**Trypanosoma cruzi Tc00.1047053511367.138 – Chaperone DnaJ protein, putative**

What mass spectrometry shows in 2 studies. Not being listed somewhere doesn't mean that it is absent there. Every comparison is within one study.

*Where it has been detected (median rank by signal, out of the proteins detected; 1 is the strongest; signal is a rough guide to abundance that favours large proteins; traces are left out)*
epimastigotes  rank 430 of 7500 (1 study)
amastigotes  rank 700 of 4700 (1 study)
trypomastigotes  rank 870 of 3400 (1 study)
cultured cells  rank 1100 of 1900 (1 study)

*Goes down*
amastigote vs epimastigote stage, in Trypanosoma cruzi CL Brener parasites: 2-fold (n=8)